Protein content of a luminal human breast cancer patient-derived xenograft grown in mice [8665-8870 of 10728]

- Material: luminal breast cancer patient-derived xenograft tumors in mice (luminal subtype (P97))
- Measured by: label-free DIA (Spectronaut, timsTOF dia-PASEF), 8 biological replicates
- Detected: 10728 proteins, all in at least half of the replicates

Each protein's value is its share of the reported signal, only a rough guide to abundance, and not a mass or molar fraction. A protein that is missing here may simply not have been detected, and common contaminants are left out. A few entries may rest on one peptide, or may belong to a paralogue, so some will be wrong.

Basal cell adhesion molecule (Bcam) from Mus musculus: 2.9 ppm; Rab-like protein 6 (Rabl6) from Mus musculus: 2.9 ppm; Protein Shroom1 (SHROOM1) from Homo sapiens: 2.9 ppm; Transcription factor JunB (Junb) from Mus musculus: 2.9 ppm; Secretory carrier-associated membrane protein 1 (Scamp1) from Mus musculus: 2.9 ppm; Beta-chimaerin (CHN2) from Homo sapiens: 2.9 ppm; Large ribosomal subunit protein mL42 (MRPL42) from Homo sapiens: 2.9 ppm; Fibrosin-1-like protein (FBRSL1) from Homo sapiens: 2.9 ppm; Anaphase-promoting complex subunit CDC26 (CDC26) from Homo sapiens: 2.9 ppm; Zinc finger protein 561 (ZNF561) from Homo sapiens: 2.9 ppm; Tumor necrosis factor alpha-induced protein 3 (TNFAIP3) from Homo sapiens: 2.9 ppm, detected in 7 of 8; Plexin-B3 (PLXNB3) from Homo sapiens: 2.9 ppm; Centromere protein L (CENPL) from Homo sapiens: 2.9 ppm; Enhancer of polycomb homolog 2 (EPC2) from Homo sapiens: 2.9 ppm; Neurofilament heavy polypeptide (Nefh) from Mus musculus: 2.9 ppm; Fibulin-1 (FBLN1) from Homo sapiens: 2.9 ppm; Zinc fingers and homeoboxes protein 2 (Zhx2) from Mus musculus: 2.9 ppm, detected in 7 of 8; Methylenetetrahydrofolate reductase (NADPH) (MTHFR) from Homo sapiens: 2.9 ppm; Cyclin-D1-binding protein 1 (CCNDBP1) from Homo sapiens: 2.9 ppm; HIG1 domain family member 2A, mitochondrial (HIGD2A) from Homo sapiens: 2.9 ppm; Replication factor C subunit 3 (Rfc3) from Mus musculus: 2.9 ppm; N-terminal kinase-like protein (Scyl1) from Mus musculus: 2.8 ppm; WD repeat domain phosphoinositide-interacting protein 2 (WIPI2) from Homo sapiens: 2.8 ppm.
General transcription factor IIF subunit 1 (Gtf2f1) from Mus musculus: 2.8 ppm; AP-4 complex subunit epsilon-1 (AP4E1) from Homo sapiens: 2.8 ppm; [Pyruvate dehydrogenase [acetyl-transferring]]-phosphatase 1, mitochondrial (Pdp1) from Mus musculus: 2.8 ppm; Biogenesis of lysosome-related organelles complex 1 subunit 4 (Bloc1s4) from Mus musculus: 2.8 ppm; Queuine tRNA-ribosyltransferase catalytic subunit 1 (Qtrt1) from Mus musculus: 2.8 ppm, detected in 7 of 8; Guanine nucleotide-binding protein-like 3 (Gnl3) from Mus musculus: 2.8 ppm; Proline and serine-rich protein 1 (PROSER1) from Homo sapiens: 2.8 ppm; Spindle and kinetochore-associated protein 3 (SKA3) from Homo sapiens: 2.8 ppm; Glutathione S-transferase A1 (GSTA1) from Homo sapiens: 2.8 ppm, detected in 7 of 8; Guanine nucleotide exchange factor for Rab-3A (Rab3il1) from Mus musculus: 2.8 ppm; YTH domain-containing protein 1 (Ythdc1) from Mus musculus: 2.8 ppm; FMR1-interacting protein NUFIP2 (Nufip2) from Mus musculus: 2.8 ppm; Centromere-associated protein E (CENPE) from Homo sapiens: 2.8 ppm; Platelet endothelial cell adhesion molecule (Pecam1) from Mus musculus: 2.8 ppm; Securin (PTTG1/PTTG2) from Homo sapiens: 2.8 ppm; N-acetylated-alpha-linked acidic dipeptidase 2 (Naalad2) from Mus musculus: 2.8 ppm; Diphthine methyltransferase (DPH7) from Homo sapiens: 2.8 ppm; Long-chain fatty acid transport protein 5 (SLC27A5) from Homo sapiens: 2.8 ppm; LanC-like protein 2 (Lancl2) from Mus musculus: 2.8 ppm; Tumor protein p53-inducible nuclear protein 1 (TP53INP1) from Homo sapiens: 2.8 ppm; UBAP1-MVB12-associated (UMA)-domain containing protein 1 (UMAD1) from Homo sapiens: 2.8 ppm; Glutamine and serine-rich protein 1 (QSER1) from Homo sapiens: 2.8 ppm; Cysteine protease ATG4A (Atg4a) from Mus musculus: 2.8 ppm.
CWF19-like protein 2 (CWF19L2) from Homo sapiens: 2.8 ppm; Synaptic plasticity regulator PANTS (C22orf39) from Homo sapiens: 2.8 ppm; Flap endonuclease GEN homolog 1 (GEN1) from Homo sapiens: 2.8 ppm; Lactadherin (MFGE8) from Homo sapiens: 2.8 ppm; Torsin-1B (Tor1b) from Mus musculus: 2.8 ppm; Protein C-mannosyl-transferase DPY19L1 (DPY19L1) from Homo sapiens: 2.8 ppm; Serine/arginine-rich splicing factor 4 (SRSF4) from Homo sapiens: 2.8 ppm; DNA-directed RNA polymerase III subunit RPC7-like (POLR3GL) from Homo sapiens: 2.8 ppm; LINE-1 retrotransposable element ORF1 protein (L1RE1) from Homo sapiens: 2.8 ppm; Polypeptide N-acetylgalactosaminyltransferase 4 (GALNT4) from Homo sapiens: 2.8 ppm; F-box/LRR-repeat protein 15 (FBXL15) from Homo sapiens: 2.8 ppm; Sterol O-acyltransferase 1 (SOAT1) from Homo sapiens: 2.8 ppm; B-cell lymphoma/leukemia 10 (Bcl10) from Mus musculus: 2.8 ppm; (E3-independent) E2 ubiquitin-conjugating enzyme UBE2O (Ube2o) from Mus musculus: 2.8 ppm; Metastasis-associated in colon cancer protein 1 (MACC1) from Homo sapiens: 2.8 ppm; Galectin-8 (Lgals8) from Mus musculus: 2.8 ppm; Complement factor D (CFD) from Homo sapiens: 2.8 ppm; EF-hand calcium-binding domain-containing protein 4B (CRACR2A) from Homo sapiens: 2.8 ppm; Conserved oligomeric Golgi complex subunit 4 (Cog4) from Mus musculus: 2.8 ppm; ATP-dependent DNA helicase Q5 (RECQL5) from Homo sapiens: 2.8 ppm; Semaphorin-4B (SEMA4B) from Homo sapiens: 2.8 ppm; RAB7A-interacting MON1-CCZ1 complex subunit 1 (Rimoc1) from Mus musculus: 2.8 ppm; Translation initiation factor eIF2B subunit epsilon (Eif2b5) from Mus musculus: 2.8 ppm.
Pumilio homolog 3 (Pum3) from Mus musculus: 2.8 ppm; NADP-dependent malic enzyme (ME1) from Homo sapiens: 2.8 ppm, detected in 7 of 8; Tyrosine-protein phosphatase non-receptor type 13 (PTPN13) from Homo sapiens: 2.8 ppm; Prostacyclin synthase (PTGIS) from Homo sapiens: 2.8 ppm; RNA-binding protein Ro60 (RO60) from Mus musculus: 2.7 ppm; DNA repair and recombination protein RAD54B (RAD54B) from Homo sapiens: 2.7 ppm; CST complex subunit STN1 (Stn1) from Mus musculus: 2.7 ppm; 5'-nucleotidase (Nt5e) from Mus musculus: 2.7 ppm; Protein FAM199X (FAM199X) from Homo sapiens: 2.7 ppm; Threonine synthase-like 2 (THNSL2) from Homo sapiens: 2.7 ppm; Angiomotin (AMOT) from Homo sapiens: 2.7 ppm; Peroxisome assembly protein 26 (PEX26) from Homo sapiens: 2.7 ppm; Mitochondrial calcium uniporter regulator 1 (MCUR1) from Homo sapiens: 2.7 ppm; Fibronectin type-III domain-containing protein 3A (Fndc3a) from Mus musculus: 2.7 ppm; Interferon-induced very large GTPase 1 (Gvin1) from Mus musculus: 2.7 ppm; Disco-interacting protein 2 homolog B (Dip2b) from Mus musculus: 2.7 ppm; Rho GTPase-activating protein 10 (Arhgap10) from Mus musculus: 2.7 ppm; Tripartite motif-containing protein 16 (TRIM16) from Homo sapiens: 2.7 ppm; PDZ domain-containing protein 8 (Pdzd8) from Mus musculus: 2.7 ppm; Centrosomal protein of 63 kDa (CEP63) from Homo sapiens: 2.7 ppm; La-related protein 1B (LARP1B) from Homo sapiens: 2.7 ppm; Endoglin (ENG) from Homo sapiens: 2.7 ppm; Nicastrin (Ncstn) from Mus musculus: 2.7 ppm.
Beta-parvin (Parvb) from Mus musculus: 2.7 ppm; Zinc finger protein 64 (ZFP64) from Homo sapiens: 2.7 ppm; Tubulin beta-1 chain (Tubb1) from Mus musculus: 2.7 ppm; Ran guanine nucleotide release factor (RANGRF) from Homo sapiens: 2.7 ppm; SWI/SNF-related matrix-associated actin-dependent regulator of chromatin subfamily A member 2 (Smarca2) from Mus musculus: 2.7 ppm; Band 4.1-like protein 2 (EPB41L2) from Homo sapiens: 2.7 ppm; Stathmin domain-containing protein 1 (STMND1) from Homo sapiens: 2.7 ppm; Cancer/testis antigen family 45 member A6 (CT45A6/CT45A5/CT45A7/…) from Homo sapiens: 2.7 ppm; Proliferating cell nuclear antigen (Pcna) from Mus musculus: 2.7 ppm; Ubiquitin carboxyl-terminal hydrolase 19 (Usp19) from Mus musculus: 2.7 ppm; NADH dehydrogenase [ubiquinone] 1 alpha subcomplex subunit 11 (Ndufa11) from Mus musculus: 2.7 ppm; SH3KBP1-binding protein 1 (Shkbp1) from Mus musculus: 2.7 ppm; RAB11-binding protein RELCH (Relch) from Mus musculus: 2.7 ppm; Transcription factor EB (TFEB) from Homo sapiens: 2.7 ppm, detected in 7 of 8; Lys-63-specific deubiquitinase BRCC36 (Brcc3) from Mus musculus: 2.7 ppm; Kelch repeat and BTB domain-containing protein 2 (KBTBD2) from Homo sapiens: 2.7 ppm; Consortin (CNST) from Homo sapiens: 2.7 ppm; Twinkle mtDNA helicase (TWNK) from Homo sapiens: 2.7 ppm; Refilin-A (RFLNA) from Homo sapiens: 2.7 ppm; 3 beta-hydroxysteroid dehydrogenase type 7 (HSD3B7) from Homo sapiens: 2.7 ppm; Regulator of microtubule dynamics protein 3 (Rmdn3) from Mus musculus: 2.7 ppm; Uncharacterized protein C9orf152 (C9orf152) from Homo sapiens: 2.7 ppm, detected in 7 of 8; Tripartite motif-containing protein 5 (TRIM5) from Homo sapiens: 2.7 ppm.
Anaphase-promoting complex subunit CDC26 (Cdc26) from Mus musculus: 2.7 ppm; CapZ-interacting protein (Rcsd1) from Mus musculus: 2.7 ppm; FACT complex subunit SPT16 (Supt16h) from Mus musculus: 2.6 ppm; Glutathione S-transferase kappa 1 (Gstk1) from Mus musculus: 2.6 ppm; Transcription factor SOX-4 (SOX4) from Homo sapiens: 2.6 ppm; Protein turtle homolog A (IGSF9) from Homo sapiens: 2.6 ppm, detected in 7 of 8; Xaa-Pro aminopeptidase 3 (Xpnpep3) from Mus musculus: 2.6 ppm, detected in 6 of 8; Guanine nucleotide exchange factor subunit RIC1 (RIC1) from Homo sapiens: 2.6 ppm; Battenin (CLN3) from Homo sapiens: 2.6 ppm; Phosphoinositide 3-kinase adapter protein 1 (Pik3ap1) from Mus musculus: 2.6 ppm; Lysosomal-trafficking regulator (Lyst) from Mus musculus: 2.6 ppm; Sestrin-2 (SESN2) from Homo sapiens: 2.6 ppm, detected in 7 of 8; Thymidylate synthase (Tyms) from Mus musculus: 2.6 ppm; Mitogen-activated protein kinase kinase kinase 8 (MAP3K8) from Homo sapiens: 2.6 ppm; Nucleoredoxin (Nxn) from Mus musculus: 2.6 ppm; Rho GTPase-activating protein 39 (ARHGAP39) from Homo sapiens: 2.6 ppm; Stefin-2 (Stfa2) from Mus musculus: 2.6 ppm; Inactive N-acetylated-alpha-linked acidic dipeptidase-like protein 2 (NAALADL2) from Homo sapiens: 2.6 ppm; CST complex subunit CTC1 (CTC1) from Homo sapiens: 2.6 ppm, detected in 7 of 8; D-aminoacyl-tRNA deacylase 2 (Dtd2) from Mus musculus: 2.6 ppm; Nucleoporin Nup43 (Nup43) from Mus musculus: 2.6 ppm; Gap junction alpha-1 protein (GJA1) from Homo sapiens: 2.6 ppm; General transcription factor IIE subunit 1 (GTF2E1) from Homo sapiens: 2.6 ppm.
Zinc finger CCCH domain-containing protein 15 (Zc3h15) from Mus musculus: 2.6 ppm; Histone deacetylase 5 (HDAC5) from Homo sapiens: 2.6 ppm; Glutaredoxin-2, mitochondrial (GLRX2) from Homo sapiens: 2.6 ppm; Conserved oligomeric Golgi complex subunit 7 (Cog7) from Mus musculus: 2.6 ppm; E3 ubiquitin-protein ligase RNF168 (RNF168) from Homo sapiens: 2.6 ppm; Nexilin (NEXN) from Homo sapiens: 2.6 ppm, detected in 7 of 8; Di-N-acetylchitobiase (Ctbs) from Mus musculus: 2.6 ppm; GTPase-activating protein and VPS9 domain-containing protein 1 (Gapvd1) from Mus musculus: 2.6 ppm; Phosducin-like protein 3 (Pdcl3) from Mus musculus: 2.6 ppm; 40-kDa huntingtin-associated protein (F8a1) from Mus musculus: 2.6 ppm; Cyclin-dependent kinase 11A (CDK11A) from Homo sapiens: 2.6 ppm; Cell surface glycoprotein MUC18 (MCAM) from Homo sapiens: 2.6 ppm; TLC domain-containing protein 1 (TLCD1) from Homo sapiens: 2.6 ppm; Proline-rich protein 14 (PRR14) from Homo sapiens: 2.6 ppm; Pleckstrin homology domain-containing family O member 1 (Plekho1) from Mus musculus: 2.6 ppm; Calretinin (CALB2) from Homo sapiens: 2.6 ppm, detected in 7 of 8; CLK4-associating serine/arginine rich protein (Clasrp) from Mus musculus: 2.6 ppm; Inactive rhomboid protein 1 (RHBDF1) from Homo sapiens: 2.6 ppm; Leukocyte receptor cluster member 1 (LENG1) from Homo sapiens: 2.6 ppm; Heat shock 70 kDa protein 4L (HSPA4L) from Homo sapiens: 2.6 ppm; N-alpha-acetyltransferase 16, NatA auxiliary subunit (Naa16) from Mus musculus: 2.6 ppm, detected in 7 of 8; Alpha-1-antitrypsin 1-5 (Serpina1e) from Mus musculus: 2.6 ppm; Transcriptional regulator protein Pur-beta (Purb) from Mus musculus: 2.6 ppm.
Winged helix repair factor 1 (WHR1) from Homo sapiens: 2.6 ppm; Trafficking protein particle complex subunit 4 (Trappc4) from Mus musculus: 2.6 ppm; Mediator of RNA polymerase II transcription subunit 6 (MED6) from Homo sapiens: 2.6 ppm; MKI67 FHA domain-interacting nucleolar phosphoprotein (Nifk) from Mus musculus: 2.6 ppm; Immunity-related GTPase family Q protein (Irgq) from Mus musculus: 2.6 ppm; 1-phosphatidylinositol 4,5-bisphosphate phosphodiesterase beta-1 (PLCB1) from Homo sapiens: 2.6 ppm; Transcription factor Sp1 (SP1) from Homo sapiens: 2.6 ppm; Serine/threonine-protein phosphatase 2A 65 kDa regulatory subunit A beta isoform (Ppp2r1b) from Mus musculus: 2.6 ppm; Cap-specific mRNA (nucleoside-2'-O-)-methyltransferase 2 (CMTR2) from Homo sapiens: 2.6 ppm; Copper chaperone for superoxide dismutase (Ccs) from Mus musculus: 2.6 ppm; FUN14 domain-containing protein 1 (FUNDC1) from Homo sapiens: 2.6 ppm; Little elongation complex subunit 2 (ICE2) from Homo sapiens: 2.6 ppm; Pleckstrin homology-like domain family B member 2 (Phldb2) from Mus musculus: 2.6 ppm; 3-oxoacyl-[acyl-carrier-protein] reductase (Cbr4) from Mus musculus: 2.6 ppm; BH3-interacting domain death agonist (Bid) from Mus musculus: 2.6 ppm; Histone-lysine N-methyltransferase MECOM (MECOM) from Homo sapiens: 2.6 ppm; Electrogenic aspartate/glutamate antiporter SLC25A12, mitochondrial (Slc25a12) from Mus musculus: 2.6 ppm; Alpha-2-macroglobulin (A2M) from Homo sapiens: 2.6 ppm; WD repeat, SAM and U-box domain-containing protein 1 (WDSUB1) from Homo sapiens: 2.6 ppm; Vacuolar protein sorting-associated protein 18 homolog (Vps18) from Mus musculus: 2.6 ppm; Pyrroline-5-carboxylate reductase 3 (Pycr3) from Mus musculus: 2.6 ppm; ARF GTPase-activating protein GIT1 (Git1) from Mus musculus: 2.6 ppm; E3 ubiquitin-protein ligase RNF187 (RNF187) from Homo sapiens: 2.6 ppm.
Phosphatidylinositol 4-phosphate 5-kinase type-1 gamma (Pip5k1c) from Mus musculus: 2.5 ppm; Peroxisomal membrane protein 4 (Pxmp4) from Mus musculus: 2.5 ppm; Histamine H4 receptor (HRH4) from Homo sapiens: 2.5 ppm; Nuclear receptor corepressor 2 (Ncor2) from Mus musculus: 2.5 ppm; Carbonic anhydrase 5B, mitochondrial (CA5B) from Homo sapiens: 2.5 ppm; Hepatocyte growth factor receptor (Met) from Mus musculus: 2.5 ppm; Stromal interaction molecule 2 (STIM2) from Homo sapiens: 2.5 ppm; Lactotransferrin (LTF) from Homo sapiens: 2.5 ppm; DDB1- and CUL4-associated factor 15 (DCAF15) from Homo sapiens: 2.5 ppm; Terminal uridylyltransferase 7 (Tut7) from Mus musculus: 2.5 ppm; Coiled-coil domain-containing protein 28A (CCDC28A) from Homo sapiens: 2.5 ppm; V-type proton ATPase subunit S1 (Atp6ap1) from Mus musculus: 2.5 ppm; Paralemmin-1 (Palm) from Mus musculus: 2.5 ppm; ER lumen protein-retaining receptor 3 (KDELR3) from Homo sapiens: 2.5 ppm; Pyruvate dehydrogenase phosphatase regulatory subunit, mitochondrial (Pdpr) from Mus musculus: 2.5 ppm; Zinc finger and BTB domain-containing protein 7A (ZBTB7A) from Homo sapiens: 2.5 ppm; Solute carrier family 38 member 10 (SLC38A10) from Homo sapiens: 2.5 ppm; T-complex protein 11-like protein 1 (TCP11L1) from Homo sapiens: 2.5 ppm; SPRY domain-containing protein 3 (SPRYD3) from Homo sapiens: 2.5 ppm; CCAAT/enhancer-binding protein delta (CEBPD) from Homo sapiens: 2.5 ppm; Nuclear pore complex protein Nup54 (Nup54) from Mus musculus: 2.5 ppm; Protein EURL homolog (Eurl) from Mus musculus: 2.5 ppm.